## Caenorhabditis elegans F-box domain-containing protein (B0393.3)

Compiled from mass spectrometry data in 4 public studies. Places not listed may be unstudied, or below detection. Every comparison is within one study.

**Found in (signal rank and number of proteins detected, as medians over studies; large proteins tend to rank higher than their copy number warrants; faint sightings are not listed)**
- embryo | rank 1100 of 1900 (1 study)
- whole animal | rank 2400 of 6000 (1 study)
- young adult | rank 3400 of 5400 (1 study)

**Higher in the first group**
- cisplatin (300 ug/ml, 6 h) vs untreated, in sek-1 mutants — 1-day-old adult Caenorhabditis elegans sek-1 mutant worms — 1.5-fold (n=4)

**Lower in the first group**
- UV-B (60 mJ/cm2, 6 h) vs mock treatment — whole L1 larvae of Caenorhabditis elegans (wild type N2) — 2.4-fold (n=5)
- UV-B (60 mJ/cm2, 6 h) vs mock treatment — whole L1 larvae of Caenorhabditis elegans lin-52(n771) mutants — 2-fold (n=5)